**High-fat diet versus chow in Acod1 knockout mouse liver**

Mice lacking Acod1, the enzyme that produces itaconate from the TCA cycle intermediate cis-aconitate, were fed a high-fat diet or standard chow, and their livers were compared by label-free proteomics. The knockout mice were reported to resist diet-induced obesity and liver steatosis.

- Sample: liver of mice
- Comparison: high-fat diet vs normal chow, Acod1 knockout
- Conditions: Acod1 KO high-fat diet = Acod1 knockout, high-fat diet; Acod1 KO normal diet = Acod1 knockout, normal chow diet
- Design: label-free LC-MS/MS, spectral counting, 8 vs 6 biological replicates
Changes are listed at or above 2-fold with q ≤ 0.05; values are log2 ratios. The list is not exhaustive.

Of 2830 proteins compared, none was higher and 2 lower in “Acod1 KO high-fat diet” than in “Acod1 KO normal diet”.

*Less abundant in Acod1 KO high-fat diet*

| gene | protein id | protein | log2 fold change | same direction in |
| --- | --- | --- | --- | --- |
| Ugt2a2 | Q6PDD0 | UDP-glucuronosyltransferase 2A2 | -3.7 | 8/8 |
| Cyp3a11 | Q64459 | Cytochrome P450 3A11 | -1.9 | 8/8 |

Two drug- and steroid-metabolizing enzymes fall on the high-fat diet in these knockout livers: the UDP-glucuronosyltransferase Ugt2a2 and the cytochrome P450 Cyp3a11.